Title: yhcG (Uncharacterized ABC transporter ATP-binding protein YhcG) in Bacillus subtilis

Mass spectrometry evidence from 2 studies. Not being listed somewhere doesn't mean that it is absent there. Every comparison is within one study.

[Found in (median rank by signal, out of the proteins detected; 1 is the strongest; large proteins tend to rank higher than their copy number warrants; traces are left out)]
* cultured cells; no. 1100 of 1700 (1 study)

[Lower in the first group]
* pellicle biofilm of Bacillus subtilis NCIB 3610; 20 h vs 8 h of biofilm growth: 2.4-fold (n=3)
* pellicle biofilm of Bacillus subtilis NCIB 3610; 32 h vs 8 h of biofilm growth: 3.1-fold (n=3)